CTHT_0062490 – RRM domain-containing protein, Chaetomium thermophilum

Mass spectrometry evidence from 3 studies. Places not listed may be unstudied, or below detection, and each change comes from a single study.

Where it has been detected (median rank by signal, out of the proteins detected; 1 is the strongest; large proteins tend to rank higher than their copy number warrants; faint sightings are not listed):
  mycelium  no. 1500 of 3700 (1 study)
  cultured cells  no. 1900 of 5000 (1 study)

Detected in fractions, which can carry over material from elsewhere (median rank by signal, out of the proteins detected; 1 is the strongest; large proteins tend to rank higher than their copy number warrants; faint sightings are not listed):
  cultured cells, high-molecular-weight SEC fractions  no. 720 of 3000 (1 study)